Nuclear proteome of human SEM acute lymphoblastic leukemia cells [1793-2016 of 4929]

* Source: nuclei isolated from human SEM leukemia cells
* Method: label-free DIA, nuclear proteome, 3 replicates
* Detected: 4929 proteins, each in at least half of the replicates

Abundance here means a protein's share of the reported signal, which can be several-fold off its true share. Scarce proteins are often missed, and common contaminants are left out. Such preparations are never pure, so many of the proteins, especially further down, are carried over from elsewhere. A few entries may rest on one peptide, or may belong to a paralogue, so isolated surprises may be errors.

* Methylglutaconyl-CoA hydratase, mitochondrial (AUH): 64 ppm, usual location: mitochondrion
* Thioredoxin-related transmembrane protein 2 (TMX2): 64 ppm, usual location: endoplasmic reticulum and mitochondrion
* AKAP2: 64 ppm
* Tyrosine-protein kinase CSK (CSK): 64 ppm, usual location: cytoplasm and cell membrane
* CCR4-NOT transcription complex subunit 3 (CNOT3): 64 ppm, usual location: cytoplasm and nucleus
* Gamma-glutamyl hydrolase (GGH): 63 ppm, usual location: secreted and extracellular space
* Target of EGR1 protein 1 (TOE1): 63 ppm, usual location: nucleus and nucleolus
* Centromere protein F (CENPF): 63 ppm, usual location: cytoplasm and perinuclear region
* U6 snRNA-associated Sm-like protein LSm7 (LSM7): 63 ppm, usual location: nucleus
* Methionine--tRNA ligase, cytoplasmic (MARS1): 63 ppm, usual location: cytoplasm and cytosol
* Protein SCAF11 (SCAF11): 63 ppm, usual location: nucleus
* Protein transport protein Sec24B (SEC24B): 63 ppm, usual location: cytoplasmic vesicle and copii-coated vesicle membrane
* Mitochondrial dicarboxylate carrier (SLC25A10): 63 ppm, usual location: mitochondrion
* Putative GTP-binding protein 6 (GTPBP6): 63 ppm
* Coiled-coil domain-containing protein 9 (CCDC9): 63 ppm
* Pre-mRNA-splicing factor 18 (PRPF18): 63 ppm, usual location: nucleus
* Serine/threonine-protein kinase mTOR (MTOR): 63 ppm, usual location: lysosome and endoplasmic reticulum
* Zinc finger protein 592 (ZNF592): 63 ppm, usual location: nucleus
* PHD and RING finger domain-containing protein 1 (PHRF1): 63 ppm
* Tubulin gamma-1 chain (TUBG1): 63 ppm, usual location: cytoplasm and cytoskeleton
* ER membrane protein complex subunit 6 (EMC6): 63 ppm, usual location: endoplasmic reticulum
* GTPase KRas (KRAS): 63 ppm, usual location: cell membrane and endomembrane system
* KAT8 regulatory NSL complex subunit 1 (KANSL1): 63 ppm, usual location: nucleus and chromosome
* 5'-3' exoribonuclease 1 (XRN1): 63 ppm, usual location: cytoplasm
* Krueppel-like factor 13 (KLF13): 62 ppm, usual location: nucleus
* Large ribosomal subunit protein bL28m (MRPL28): 62 ppm, usual location: mitochondrion
* Syntaxin-binding protein 1 (STXBP1): 62 ppm, usual location: cytoplasm and cytosol
* BMP-2-inducible protein kinase (BMP2K): 62 ppm, usual location: nucleus
* Small ribosomal subunit protein uS9m (MRPS9): 62 ppm, usual location: mitochondrion
* Heat shock 70 kDa protein 4L (HSPA4L): 62 ppm, usual location: cytoplasm and nucleus
* Histone-lysine N-methyltransferase EHMT1 (EHMT1): 62 ppm, usual location: nucleus and chromosome
* DNA polymerase beta (POLB): 62 ppm, usual location: nucleus and cytoplasm
* Platelet-activating factor acetylhydrolase IB subunit beta (PAFAH1B1): 62 ppm, usual location: cytoplasm and cytoskeleton
* ATP-dependent RNA helicase DDX24 (DDX24): 62 ppm, usual location: cytoplasm and nucleus
* Exocyst complex component 2 (EXOC2): 62 ppm, usual location: midbody and midbody ring
* Protein Jade-3 (JADE3): 62 ppm
* Transcriptional regulator Kaiso (ZBTB33): 62 ppm, usual location: nucleus and cytoplasm
* Zinc finger protein 217 (ZNF217): 62 ppm, usual location: nucleus
* tRNA 2'-phosphotransferase 1 (TRPT1): 62 ppm
* Phosphatidylinositol 3-kinase catalytic subunit type 3 (PIK3C3): 62 ppm, usual location: midbody and late endosome
* Heat shock protein beta-1 (HSPB1): 62 ppm, usual location: cytoplasm and nucleus
* Large ribosomal subunit protein uL23 (RPL23A): 62 ppm, usual location: cytoplasm and nucleus
* RNA binding protein fox-1 homolog 2 (RBFOX2): 62 ppm, usual location: nucleus and cytoplasm
* Sterol O-acyltransferase 1 (SOAT1): 62 ppm, usual location: endoplasmic reticulum
* 5-cytosine rRNA methyltransferase NSUN4 (NSUN4): 62 ppm, usual location: mitochondrion
* Ubiquitin carboxyl-terminal hydrolase BAP1 (BAP1): 62 ppm, usual location: cytoplasm and nucleus
* SWI/SNF-related matrix-associated actin-dependent regulator of chromatin subfamily E member 1-related (HMG20B): 62 ppm, usual location: nucleus and chromosome
* Sodium/potassium-transporting ATPase subunit alpha-1 (ATP1A1): 62 ppm, usual location: cell membrane and basolateral cell membrane
* MYO18A: 62 ppm
* Mitochondrial fission factor (MFF): 61 ppm, usual location: mitochondrion and peroxisome
* Aminoacyl tRNA synthase complex-interacting multifunctional protein 1 (AIMP1): 61 ppm, usual location: nucleus and cytoplasm
* Proline-rich protein 12 (PRR12): 61 ppm, usual location: nucleus and postsynaptic density
* Nuclear factor of activated T-cells, cytoplasmic 1 (NFATC1): 61 ppm, usual location: cytoplasm and nucleus
* Mediator of RNA polymerase II transcription subunit 13-like (MED13L): 61 ppm, usual location: nucleus
* Cellular tumor antigen p53 (TP53): 61 ppm, usual location: cytoplasm and nucleus
* Alpha-centractin (ACTR1A): 61 ppm, usual location: cytoplasm and cytoskeleton
* Intermembrane lipid transfer protein VPS13C (VPS13C): 61 ppm, usual location: mitochondrion and lipid droplet
* Ubiquilin-1 (UBQLN1): 61 ppm, usual location: cytoplasm and nucleus
* Kelch domain-containing protein 4 (KLHDC4): 61 ppm
* THO complex subunit 5 (THOC5): 61 ppm, usual location: nucleus and cytoplasm
* Protein PRRC2A (PRRC2A): 61 ppm, usual location: cytoplasm and nucleus
* Homeobox protein HMX3 (HMX3): 61 ppm, usual location: nucleus
* Double-stranded RNA-specific editase 1 (ADARB1): 61 ppm, usual location: nucleus and nucleolus
* Nucleoporin NUP188 (NUP188): 61 ppm, usual location: nucleus and nuclear pore complex
* Iron-sulfur cluster assembly factor IBA57, mitochondrial (IBA57): 61 ppm, usual location: mitochondrion
* Dolichyl pyrophosphate Glc1Man9GlcNAc2 alpha-1,3-glucosyltransferase (ALG8): 61 ppm, usual location: endoplasmic reticulum
* Menin (MEN1): 61 ppm, usual location: nucleus
* Coatomer subunit epsilon (COPE): 61 ppm, usual location: cytoplasm and Golgi
* Protein phosphatase 1 regulatory subunit 21 (PPP1R21): 60 ppm, usual location: early endosome
* Small ribosomal subunit protein bS21m (MRPS21): 60 ppm, usual location: mitochondrion
* U3 small nucleolar RNA-interacting protein 2 (RRP9): 60 ppm, usual location: nucleus and nucleolus
* Large ribosomal subunit protein uL4 (RPL4): 60 ppm, usual location: cytoplasm
* Smad nuclear-interacting protein 1 (SNIP1): 60 ppm, usual location: nucleus
* Nucleolar protein 56 (NOP56): 60 ppm, usual location: nucleus and nucleolus
* Integrator complex subunit 5 (INTS5): 60 ppm, usual location: nucleus and cytoplasm
* Large ribosomal subunit protein mL64 (GADD45GIP1): 60 ppm, usual location: mitochondrion and nucleus
* Nucleolar protein 14 (NOP14): 60 ppm, usual location: nucleus and nucleolus
* Mediator of RNA polymerase II transcription subunit 10 (MED10): 60 ppm, usual location: nucleus
* Coiled-coil domain-containing protein 86 (CCDC86): 60 ppm, usual location: nucleus and chromosome
* Vacuolar protein sorting-associated protein 72 homolog (VPS72): 60 ppm, usual location: nucleus
* AT-rich interactive domain-containing protein 3A (ARID3A): 60 ppm, usual location: nucleus and cytoplasm
* Exocyst complex component 8 (EXOC8): 60 ppm, usual location: cytoplasm and perinuclear region
* AH receptor-interacting protein (AIP): 60 ppm, usual location: cytoplasm
* Uncharacterized protein C1orf122 (C1orf122): 60 ppm
* Transcription factor JunB (JUNB): 60 ppm, usual location: nucleus
* DNA-directed RNA polymerase II subunit RPB7 (POLR2G): 60 ppm, usual location: nucleus
* Large ribosomal subunit protein mL44 (MRPL44): 60 ppm, usual location: mitochondrion
* DNA polymerase epsilon catalytic subunit A (POLE): 60 ppm, usual location: nucleus
* Serine hydroxymethyltransferase, mitochondrial (SHMT2): 59 ppm, usual location: mitochondrion and cytoplasm
* DNA-directed RNA polymerase I subunit RPA43 (POLR1F): 59 ppm, usual location: nucleus and nucleolus
* Protein SON (SON): 59 ppm, usual location: nucleus
* Polymerase delta-interacting protein 2 (POLDIP2): 59 ppm, usual location: mitochondrion and nucleus
* DNA repair protein complementing XP-C cells (XPC): 59 ppm, usual location: nucleus and chromosome
* Transmembrane protein 33 (TMEM33): 59 ppm, usual location: endoplasmic reticulum and melanosome
* Ribonuclease H2 subunit B (RNASEH2B): 59 ppm, usual location: nucleus
* Zinc finger protein 281 (ZNF281): 59 ppm, usual location: nucleus
* Histone-lysine N-methyltransferase SETD1A (SETD1A): 59 ppm, usual location: nucleus and chromosome
* Neutral amino acid transporter B(0) (SLC1A5): 59 ppm, usual location: cell membrane and melanosome
* Kinetochore protein Nuf2 (NUF2): 59 ppm, usual location: nucleus and chromosome
* Coiled-coil domain-containing protein 127 (CCDC127): 59 ppm
* Zinc finger MYM-type protein 3 (ZMYM3): 59 ppm, usual location: nucleus
* Metastasis-associated protein MTA3 (MTA3): 59 ppm, usual location: nucleus and cytoplasm
* NADH-cytochrome b5 reductase 1 (CYB5R1): 59 ppm, usual location: membrane
* Growth factor receptor-bound protein 10 (GRB10): 59 ppm, usual location: cytoplasm
* Phosphatidylethanolamine-binding protein 1 (PEBP1): 59 ppm, usual location: cytoplasm
* DNA polymerase subunit gamma-1 (POLG): 59 ppm, usual location: mitochondrion
* DNA topoisomerase 2-binding protein 1 (TOPBP1): 59 ppm, usual location: nucleus and chromosome
* MAP7 domain-containing protein 3 (MAP7D3): 59 ppm, usual location: cytoplasm and cytoskeleton
* U6 snRNA-associated Sm-like protein LSm4 (LSM4): 58 ppm, usual location: nucleus
* Nesprin-3 (SYNE3): 58 ppm, usual location: nucleus and rough endoplasmic reticulum
* Kinesin-like protein KIF20A (KIF20A): 58 ppm, usual location: Golgi and cytoplasm
* Eukaryotic translation initiation factor 2D (EIF2D): 58 ppm, usual location: cytoplasm
* NADH dehydrogenase [ubiquinone] iron-sulfur protein 5 (NDUFS5): 58 ppm, usual location: mitochondrion
* Large ribosomal subunit protein uL2m (MRPL2): 58 ppm, usual location: mitochondrion
* Transferrin receptor protein 1 (TFRC): 58 ppm, usual location: cell membrane and melanosome
* Telomere-associated protein RIF1 (RIF1): 58 ppm, usual location: nucleus and chromosome
* Cytochrome b-c1 complex subunit 8 (UQCRQ): 58 ppm, usual location: mitochondrion
* Pre-mRNA-splicing factor 38B (PRPF38B): 58 ppm, usual location: nucleus
* COP9 signalosome complex subunit 1 (GPS1): 58 ppm, usual location: cytoplasm and nucleus
* Neutral alpha-glucosidase AB (GANAB): 58 ppm, usual location: endoplasmic reticulum and Golgi
* RNA cytosine C(5)-methyltransferase NSUN2 (NSUN2): 58 ppm, usual location: nucleus and nucleolus
* Syndetin (VPS50): 58 ppm, usual location: recycling endosome and membrane
* Helicase MOV-10 (MOV10): 58 ppm, usual location: cytoplasm and p-body
* Transcriptional repressor CTCF (CTCF): 58 ppm, usual location: nucleus and nucleoplasm
* Protein cornichon homolog 4 (CNIH4): 58 ppm, usual location: membrane and endoplasmic reticulum
* ADP-ribosylation factor-like protein 6-interacting protein 4 (ARL6IP4): 58 ppm, usual location: nucleus and nucleolus
* Helicase SRCAP (SRCAP): 58 ppm, usual location: nucleus
* Vacuolar protein sorting-associated protein 18 homolog (VPS18): 58 ppm, usual location: late endosome membrane and lysosome
* Transmembrane protein 245 (TMEM245): 57 ppm, usual location: membrane
* Kinetochore-associated protein DSN1 homolog (DSN1): 57 ppm, usual location: nucleus and chromosome
* Nuclear ubiquitous casein and cyclin-dependent kinase substrate 1 (NUCKS1): 57 ppm, usual location: nucleus and chromosome
* Peptidyl-prolyl cis-trans isomerase-like 1 (PPIL1): 57 ppm, usual location: nucleus
* STING ER exit protein (STEEP1): 57 ppm, usual location: cytoplasm and endoplasmic reticulum
* Coiled-coil domain-containing protein 50 (CCDC50): 57 ppm, usual location: cytoplasm
* PMS1 protein homolog 1 (PMS1): 57 ppm, usual location: nucleus
* 26S proteasome non-ATPase regulatory subunit 3 (PSMD3): 57 ppm
* Dimethyladenosine transferase (DIMT1): 57 ppm, usual location: nucleus and nucleoplasm
* MKI67 FHA domain-interacting nucleolar phosphoprotein (NIFK): 57 ppm, usual location: nucleus and nucleolus
* Proteasome subunit beta type-8 (PSMB8): 57 ppm, usual location: cytoplasm and nucleus
* DNA mismatch repair protein Mlh1 (MLH1): 57 ppm, usual location: nucleus and chromosome
* NADH-cytochrome b5 reductase 3 (CYB5R3): 57 ppm, usual location: endoplasmic reticulum and mitochondrion
* Ubiquitin-like protein 5 (UBL5): 57 ppm, usual location: cytoplasm and nucleus
* Tudor-interacting repair regulator protein (NUDT16L1): 57 ppm, usual location: nucleus
* Peroxisomal membrane protein PMP34 (SLC25A17): 57 ppm, usual location: cytoplasm and peroxisome
* Vacuolar-sorting protein SNF8 (SNF8): 57 ppm, usual location: cytoplasm and endosome membrane
* Male-specific lethal 1 homolog (MSL1): 57 ppm, usual location: nucleus and nucleoplasm
* Elongin-B (ELOB): 57 ppm, usual location: nucleus
* Ribosome biogenesis protein WDR12 (WDR12): 57 ppm, usual location: nucleus and nucleolus
* Transcriptional adapter 3 (TADA3): 57 ppm, usual location: nucleus
* Small ribosomal subunit protein uS5m (MRPS5): 57 ppm, usual location: mitochondrion
* Hypoxia up-regulated protein 1 (HYOU1): 57 ppm, usual location: endoplasmic reticulum
* Coiled-coil and C2 domain-containing protein 1A (CC2D1A): 56 ppm, usual location: cytoplasm and nucleus
* Deoxynucleotidyltransferase terminal-interacting protein 1 (DNTTIP1): 56 ppm, usual location: nucleus
* Lysophosphatidylserine lipase ABHD12 (ABHD12): 56 ppm, usual location: endoplasmic reticulum
* Enoyl-CoA delta isomerase 2 (ECI2): 56 ppm, usual location: mitochondrion and peroxisome
* Cytochrome c oxidase assembly protein COX18, mitochondrial (COX18): 56 ppm, usual location: mitochondrion
* PCI domain-containing protein 2 (PCID2): 56 ppm, usual location: cytoplasm and nucleus
* Transcriptional activator Myb (MYB): 56 ppm, usual location: nucleus
* C-type lectin domain family 2 member B (CLEC2B): 56 ppm, usual location: cell membrane and Golgi
* ATP synthase F(0) complex subunit e, mitochondrial (ATP5ME): 56 ppm, usual location: mitochondrion
* B-cell CLL/lymphoma 7 protein family member B (BCL7B): 56 ppm
* Small ribosomal subunit protein mS23 (MRPS23): 56 ppm, usual location: mitochondrion
* Chloride intracellular channel protein 1 (CLIC1): 56 ppm, usual location: nucleus and cytoplasm
* Casein kinase I isoform epsilon (CSNK1E): 56 ppm, usual location: cytoplasm and nucleus
* Nucleoporin SEH1 (SEH1L): 56 ppm, usual location: chromosome and centromere
* V-type proton ATPase subunit E 1 (ATP6V1E1): 56 ppm, usual location: apical cell membrane and cytoplasmic vesicle
* Condensin-2 complex subunit H2 (NCAPH2): 56 ppm, usual location: nucleus and chromosome
* E3 ubiquitin-protein ligase listerin (LTN1): 56 ppm, usual location: cytoplasm and cytosol
* Mediator of RNA polymerase II transcription subunit 8 (MED8): 56 ppm, usual location: nucleus
* Protein arginine N-methyltransferase 5 (PRMT5): 56 ppm, usual location: cytoplasm and nucleus
* Large ribosomal subunit protein eL18 (RPL18): 56 ppm, usual location: cytoplasm and cytosol
* Exportin-2 (CSE1L): 56 ppm, usual location: cytoplasm and nucleus
* Large ribosomal subunit protein eL19 (RPL19): 56 ppm, usual location: cytoplasm
* Large ribosomal subunit protein bL34m (MRPL34): 55 ppm, usual location: mitochondrion
* Rho guanine nucleotide exchange factor 6 (ARHGEF6): 55 ppm, usual location: cell projection and lamellipodium
* Dephospho-CoA kinase domain-containing protein (DCAKD): 55 ppm
* Zinc finger protein 22 (ZNF22): 55 ppm, usual location: nucleus
* WD repeat-containing protein 55 (WDR55): 55 ppm, usual location: nucleus and nucleolus
* Mediator of RNA polymerase II transcription subunit 4 (MED4): 55 ppm, usual location: nucleus
* Thioredoxin reductase-like selenoprotein T (SELENOT): 55 ppm, usual location: endoplasmic reticulum
* Alpha-actinin-4 (ACTN4): 55 ppm, usual location: nucleus and cytoplasm
* Proteasome subunit alpha type-5 (PSMA5): 55 ppm, usual location: cytoplasm and nucleus
* CCHC-type zinc finger nucleic acid binding protein (CNBP): 55 ppm, usual location: nucleus and cytoplasm
* M-phase phosphoprotein 8 (MPHOSPH8): 55 ppm, usual location: nucleus and chromosome
* Protein FAM98A (FAM98A): 55 ppm
* 2-oxoisovalerate dehydrogenase subunit alpha, mitochondrial (BCKDHA): 55 ppm, usual location: mitochondrion
* Exosome complex component RRP40 (EXOSC3): 55 ppm, usual location: cytoplasm and nucleus
* DNA (cytosine-5)-methyltransferase 3A (DNMT3A): 55 ppm, usual location: nucleus and chromosome
* Zinc finger protein 609 (ZNF609): 55 ppm, usual location: nucleus
* Endoplasmic reticulum-Golgi intermediate compartment protein 1 (ERGIC1): 55 ppm, usual location: endoplasmic reticulum and Golgi
* Phosphatidylglycerophosphatase and protein-tyrosine phosphatase 1 (PTPMT1): 55 ppm, usual location: mitochondrion
* DCN1-like protein 1 (DCUN1D1): 55 ppm, usual location: nucleus and cytoplasm
* Zinc finger protein 362 (ZNF362): 55 ppm, usual location: nucleus
* Mediator of RNA polymerase II transcription subunit 25 (MED25): 55 ppm, usual location: nucleus
* Prefoldin subunit 6 (PFDN6): 55 ppm
* Atypical kinase COQ8A, mitochondrial (COQ8A): 55 ppm, usual location: mitochondrion
* ATP synthase F(0) complex subunit 8 (MT-ATP8): 55 ppm, usual location: mitochondrion
* Proteasome activator complex subunit 3 (PSME3): 54 ppm, usual location: nucleus and cytoplasm
* Stathmin-2 (STMN2): 54 ppm, usual location: cytoplasm and perinuclear region
* Talin-1 (TLN1): 54 ppm, usual location: cell projection and ruffle membrane
* WD repeat-containing protein 3 (WDR3): 54 ppm, usual location: nucleus and nucleolus
* Synaptosomal-associated protein 29 (SNAP29): 54 ppm, usual location: cytoplasm and Golgi
* Mediator of RNA polymerase II transcription subunit 12 (MED12): 54 ppm, usual location: nucleus
* Ras GTPase-activating-like protein IQGAP2 (IQGAP2): 54 ppm
* GPI-anchor transamidase component PIGS (PIGS): 54 ppm, usual location: endoplasmic reticulum
* Membrane-associated progesterone receptor component 2 (PGRMC2): 54 ppm, usual location: membrane and nucleus
* Triosephosphate isomerase (TPI1): 54 ppm, usual location: cytoplasm
* Ras-responsive element-binding protein 1 (RREB1): 54 ppm, usual location: nucleus
* Krueppel-like factor 12 (KLF12): 54 ppm, usual location: nucleus
* DNA primase large subunit (PRIM2): 54 ppm
* TATA-box-binding protein (TBP): 54 ppm, usual location: nucleus
* Sialate:O-sulfotransferase 2 (WSCD2): 54 ppm, usual location: Golgi
* E3 ubiquitin-protein ligase SHPRH (SHPRH): 54 ppm
* C2 domain-containing protein 5 (C2CD5): 54 ppm, usual location: cytoplasmic vesicle membrane and cytoplasm
* Protein Dr1 (DR1): 54 ppm, usual location: nucleus
* Outer kinetochore KNL1 complex subunit ZWINT (ZWINT): 54 ppm, usual location: nucleus and chromosome
* Ral GTPase-activating protein subunit beta (RALGAPB): 54 ppm
* Nonsense-mediated mRNA decay factor SMG8 (SMG8): 54 ppm
* Uncharacterized protein C19orf47 (C19orf47): 54 ppm
* Upstream-binding protein 1 (UBP1): 53 ppm, usual location: nucleus
* NADH dehydrogenase [ubiquinone] 1 beta subcomplex subunit 1 (NDUFB1): 53 ppm, usual location: mitochondrion
* UPF0461 protein C5orf24 (C5orf24): 53 ppm
* Ras-related protein Rab-13 (RAB13): 53 ppm, usual location: cell membrane and cytoplasmic vesicle membrane
* Syntaxin-binding protein 3 (STXBP3): 53 ppm, usual location: cytoplasm and cytosol